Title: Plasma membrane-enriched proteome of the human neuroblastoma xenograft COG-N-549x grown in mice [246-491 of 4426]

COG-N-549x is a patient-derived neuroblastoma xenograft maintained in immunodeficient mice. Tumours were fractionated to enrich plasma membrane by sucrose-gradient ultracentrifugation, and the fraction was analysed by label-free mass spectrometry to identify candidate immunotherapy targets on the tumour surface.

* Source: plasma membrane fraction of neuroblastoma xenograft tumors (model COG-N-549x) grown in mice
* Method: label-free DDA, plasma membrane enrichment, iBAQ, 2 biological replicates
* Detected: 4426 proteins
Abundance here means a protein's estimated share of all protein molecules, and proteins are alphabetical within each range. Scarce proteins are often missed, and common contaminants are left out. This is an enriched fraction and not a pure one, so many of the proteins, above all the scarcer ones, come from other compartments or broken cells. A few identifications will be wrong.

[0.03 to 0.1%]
ATP-dependent translocase ABCB1 (ABCB1); Actin-related protein 3 (ACTR3); CD166 antigen (ALCAM); Ankyrin-1 (ANK1); Acidic leucine-rich nuclear phosphoprotein 32 family member E (ANP32E); Annexin A5 (ANXA5); AP-2 complex subunit alpha-2 (AP2A2); AP-2 complex subunit beta (AP2B1).
Adipocyte plasma membrane-associated protein (APMAP); Apolipoprotein C-I (APOC1); ADP-ribosylation factor 6 (ARF6); PRA1 family protein 3 (ARL6IP5); Actin-related protein 2/3 complex subunit 2 (ARPC2); Actin-related protein 2/3 complex subunit 4 (ARPC4); Splicing regulator ARVCF (ARVCF); Sarcoplasmic/endoplasmic reticulum calcium ATPase 2 (ATP2A2).
Plasma membrane calcium-transporting ATPase 1 (ATP2B1); ATP synthase F(1) complex subunit gamma, mitochondrial (ATP5F1C); ATP synthase F(1) complex subunit delta, mitochondrial (ATP5F1D); ATP synthase peripheral stalk subunit d, mitochondrial (ATP5PD); ATP synthase peripheral stalk subunit F6, mitochondrial (ATP5PF); ATP synthase peripheral stalk subunit OSCP, mitochondrial (ATP5PO); V-type proton ATPase subunit D (ATP6V1D); V-type proton ATPase subunit F (ATP6V1F).
V-type proton ATPase subunit H (ATP6V1H); Barrier-to-autointegration factor (BANF1); Cell adhesion molecule 2 (CADM2); Calumenin (CALU); Cullin-associated NEDD8-dissociated protein 1 (CAND1); F-actin-capping protein subunit alpha-1 (CAPZA1); F-actin-capping protein subunit alpha-2 (CAPZA2); T-complex protein 1 subunit zeta (CCT6A).
T-complex protein 1 subunit theta (CCT8); OX-2 membrane glycoprotein (CD200); Leukocyte surface antigen CD47 (CD47); Cadherin-2 (CDH2); Charged multivesicular body protein 4b (CHMP4B); COP9 signalosome complex subunit 9 (COPS9); Cytochrome c oxidase subunit 6A1, mitochondrial (COX6A1); Cytochrome c oxidase subunit 6B1 (COX6B1).
Cysteine-rich protein 2 (CRIP2); Catenin delta-1 (CTNND1); Cytochrome b5 (CYB5A); Cytochrome b5 type B (CYB5B); Cytochrome c (CYCS); Cytoglobin (CYGB); Dolichyl-diphosphooligosaccharide--protein glycosyltransferase subunit DAD1 (DAD1); Drebrin (DBN1).
Aromatic-L-amino-acid decarboxylase (DDC); Dolichyl-diphosphooligosaccharide--protein glycosyltransferase 48 kDa subunit (DDOST); Spliceosome RNA helicase DDX39B (DDX39B); Protein delta homolog 1 (DLK1); DnaJ homolog subfamily C member 5 (DNAJC5); Dolichol-phosphate mannosyltransferase subunit 3 (DPM3); Dihydropyrimidinase-related protein 5 (DPYSL5); Dynein light chain roadblock-type 1 (DYNLRB1).
3-beta-hydroxysteroid-Delta(8),Delta(7)-isomerase (EBP); Elongation factor 1-gamma (EEF1G); Elongin-B (ELOB); Gamma-enolase (ENO2); Band 4.1-like protein 3 (EPB41L3); S-formylglutathione hydrolase (ESD); Fatty acid synthase (FASN); Peptidyl-prolyl cis-trans isomerase FKBP1A (FKBP1A).
Guanine nucleotide-binding protein subunit alpha-11 (GNA11); Guanine nucleotide-binding protein subunit alpha-13 (GNA13); Guanine nucleotide-binding protein G(i) subunit alpha-1 (GNAI1); Guanine nucleotide-binding protein G(z) subunit alpha (GNAZ); Guanine nucleotide-binding protein G(I)/G(S)/G(O) subunit gamma-12 (GNG12); Guanine nucleotide-binding protein G(I)/G(S)/G(O) subunit gamma-8 (GNG8); Histone H1.0 (H1-0); Very-long-chain (3R)-3-hydroxyacyl-CoA dehydratase 3 (HACD3).
Hemoglobin subunit delta (HBD); Hepatoma-derived growth factor (HDGF); Heterogeneous nuclear ribonucleoprotein A1 (HNRNPA1/HNRNPA1L2); Heterogeneous nuclear ribonucleoproteins A2/B1 (HNRNPA2B1); Heterogeneous nuclear ribonucleoprotein D0 (HNRNPD); Heterogeneous nuclear ribonucleoprotein U (HNRNPU); Heat shock 70 kDa protein 4 (HSPA4); Heat shock 70 kDa protein 6 (HSPA6/HSPA7).
Heat shock protein beta-1 (HSPB1); 60 kDa heat shock protein, mitochondrial (HSPD1); Hypoxia up-regulated protein 1 (HYOU1); Importin-5 (IPO5); Immunoglobulin superfamily containing leucine-rich repeat protein (ISLR); IST1 homolog (IST1); Ragulator complex protein LAMTOR1 (LAMTOR1); Plastin-2 (LCP1).
Protein lin-7 homolog A (LIN7A); Limbic system-associated membrane protein (LSAMP); Acyl-protein thioesterase 2 (LYPLA2); Cation-dependent mannose-6-phosphate receptor (M6PR); Core histone macro-H2A.1 (MACROH2A1); Mesencephalic astrocyte-derived neurotrophic factor (MANF); Amine oxidase [flavin-containing] A (MAOA); Microtubule-associated protein RP/EB family member 1 (MAPRE1).
Malate dehydrogenase, cytoplasmic (MDH1); Melanotransferrin (MELTF); Major facilitator superfamily domain-containing protein 9 (MFSD9); Glutathione S-transferase 3, mitochondrial (MGST3); Mannose-P-dolichol utilization defect 1 protein (MPDU1); Moesin (MSN); Matrix-remodeling-associated protein 5 (MXRA5); Matrix-remodeling-associated protein 7 (MXRA7).
Myeloid-associated differentiation marker (MYADM); Myosin-10 (MYH10); Myosin-9 (MYH9); Nucleosome assembly protein 1-like 4 (NAP1L4); Asparagine--tRNA ligase, cytoplasmic (NARS1); Nucleolin (NCL); Protein NDRG3 (NDRG3); NADH dehydrogenase [ubiquinone] 1 alpha subcomplex subunit 5 (NDUFA5).
Vesicle-fusing ATPase (NSF); Ubiquitin thioesterase OTUB1 (OTUB1); Bifunctional phosphoribosylaminoimidazole carboxylase/phosphoribosylaminoimidazole succinocarboxamide synthetase (PAICS); Paralemmin-1 (PALM); Pannexin-1 (PANX1); Pterin-4-alpha-carbinolamine dehydratase (PCBD1); Protein disulfide-isomerase A4 (PDIA4); Prefoldin subunit 4 (PFDN4).
Prefoldin subunit 5 (PFDN5); ATP-dependent 6-phosphofructokinase, platelet type (PFKP); 6-phosphogluconate dehydrogenase, decarboxylating (PGD); Membrane-associated progesterone receptor component 1 (PGRMC1); 5'-3' exonuclease PLD3 (PLD3); Plexin-A2 (PLXNA2); Plexin-B2 (PLXNB2); Inorganic pyrophosphatase (PPA1).
Serine/threonine-protein phosphatase PP1-beta catalytic subunit (PPP1CB); Serine/threonine-protein phosphatase 2A catalytic subunit alpha isoform (PPP2CA); PRA1 family protein 2 (PRAF2); Peroxiredoxin-5, mitochondrial (PRDX5); Peroxiredoxin-6 (PRDX6); cAMP-dependent protein kinase catalytic subunit gamma (PRKACG); Glucosidase 2 subunit beta (PRKCSH); Proteasome subunit alpha type-5 (PSMA5).
Proteasome subunit alpha type-7 (PSMA7); Proteasome subunit beta type-2 (PSMB2); Proteasome subunit beta type-3 (PSMB3); Polypyrimidine tract-binding protein 1 (PTBP1); Prostaglandin E synthase 3 (PTGES3); Peptidyl-tRNA hydrolase 2, mitochondrial (PTRH2); Dihydropteridine reductase (QDPR); Ras-related protein Rab-10 (RAB10).
Ras-related protein Rab-18 (RAB18); Ras-related protein Rab-1B (RAB1B); Ras-related protein Rab-21 (RAB21); Ras-related protein Rab-3A (RAB3A); Ras-related protein Rab-3D (RAB3D); Ras-related protein Rab-6A (RAB6A); Small ribosomal subunit protein RACK1 (RACK1); UV excision repair protein RAD23 homolog B (RAD23B).
Ras-related protein Ral-A (RALA); Ras-related protein Ral-B (RALB); Ras-related protein Rap-2c (RAP2C); Histone-binding protein RBBP4 (RBBP4); Rho-related GTP-binding protein RhoB (RHOB); Large ribosomal subunit protein eL13 (RPL13); Large ribosomal subunit protein uL13 (RPL13A); Large ribosomal subunit protein eL14 (RPL14).
Large ribosomal subunit protein eL15 (RPL15); Large ribosomal subunit protein uL22 (RPL17); Large ribosomal subunit protein eL20 (RPL18A); Large ribosomal subunit protein eL19 (RPL19); Large ribosomal subunit protein eL21 (RPL21); Large ribosomal subunit protein uL14 (RPL23); Large ribosomal subunit protein uL23 (RPL23A); Large ribosomal subunit protein eL24 (RPL24).
Large ribosomal subunit protein uL24 (RPL26); Large ribosomal subunit protein eL27 (RPL27); Large ribosomal subunit protein uL15 (RPL27A); Large ribosomal subunit protein eL28 (RPL28); Large ribosomal subunit protein uL3 (RPL3); Large ribosomal subunit protein eL31 (RPL31); Large ribosomal subunit protein eL36 (RPL36); Large ribosomal subunit protein uL18 (RPL5).
Large ribosomal subunit protein eL6 (RPL6); Large ribosomal subunit protein uL30 (RPL7); Large ribosomal subunit protein uL2 (RPL8); Small ribosomal subunit protein eS12 (RPS12); Small ribosomal subunit protein uS15 (RPS13); Small ribosomal subunit protein eS19 (RPS19); Small ribosomal subunit protein uS10 (RPS20); Small ribosomal subunit protein eS28 (RPS28).
Small ribosomal subunit protein uS3 (RPS3); Small ribosomal subunit protein uS7 (RPS5); Small ribosomal subunit protein eS6 (RPS6); Small ribosomal subunit protein eS8 (RPS8); Small ribosomal subunit protein uS2 (RPSA); Retrotransposon-like protein 1 (RTL1); Reticulon-1 (RTN1); Protein RUFY3 (RUFY3).
RuvB-like 1 (RUVBL1); Protein S100-A10 (S100A10); Small COPII coat GTPase SAR1A (SAR1A); Secretory carrier-associated membrane protein 1 (SCAMP1); Lysosome membrane protein 2 (SCARB2); Saccharopine dehydrogenase-like oxidoreductase (SCCPDH); Secernin-1 (SCRN1); Vesicle-trafficking protein SEC22b (SEC22B).
Protein transport protein Sec61 subunit beta (SEC61B); Septin-2 (SEPTIN2); Septin-7 (SEPTIN7); High affinity copper uptake protein 1 (SLC31A1); Large neutral amino acids transporter small subunit 1 (SLC7A5); Synaptosomal-associated protein 25 (SNAP25); Signal peptidase complex subunit 2 (SPCS2); Signal peptidase complex subunit 3 (SPCS3).
Signal recognition particle 14 kDa protein (SRP14); Signal recognition particle 9 kDa protein (SRP9); Translocon-associated protein subunit delta (SSR4); Hsc70-interacting protein (ST13/ST13P5/ST13P4); Stress-induced-phosphoprotein 1 (STIP1); Stathmin-2 (STMN2); Syntaxin-16 (STX16); Syntaxin-1B (STX1B).
Syntaxin-7 (STX7); Surfeit locus protein 4 (SURF4); Synaptotagmin-2 (SYT2); Synaptotagmin-like protein 4 (SYTL4); Tubulin-specific chaperone A (TBCA); TIP41-like protein (TIPRL); Transmembrane 9 superfamily member 2 (TM9SF2); Transmembrane emp24 domain-containing protein 10 (TMED10).
Transmembrane emp24 domain-containing protein 7 (TMED7); Transmembrane emp24 domain-containing protein 9 (TMED9); Mitochondrial import receptor subunit TOM70 (TOMM70); Tropomyosin alpha-3 chain (TPM3); Tropomyosin alpha-4 chain (TPM4); Transcription intermediary factor 1-beta (TRIM28); Thioredoxin (TXN); Ubiquitin-like modifier-activating enzyme 1 (UBA1).
SUMO-conjugating enzyme UBC9 (UBE2I); Ubiquitin-conjugating enzyme E2 L3 (UBE2L3/UBE2L5); Cytochrome b-c1 complex subunit 7 (UQCRB); Cytochrome b-c1 complex subunit 1, mitochondrial (UQCRC1); Cytochrome b-c1 complex subunit 2, mitochondrial (UQCRC2); Vesicle-associated membrane protein-associated protein A (VAPA); Vesicle-associated membrane protein-associated protein B/C (VAPB); Non-selective voltage-gated ion channel VDAC3 (VDAC3).
Vacuolar protein sorting-associated protein VTA1 homolog (VTA1); WD repeat-containing protein 1 (WDR1); X-ray repair cross-complementing protein 5 (XRCC5); X-ray repair cross-complementing protein 6 (XRCC6); Y-box-binding protein 1 (YBX1); Synaptobrevin homolog YKT6 (YKT6).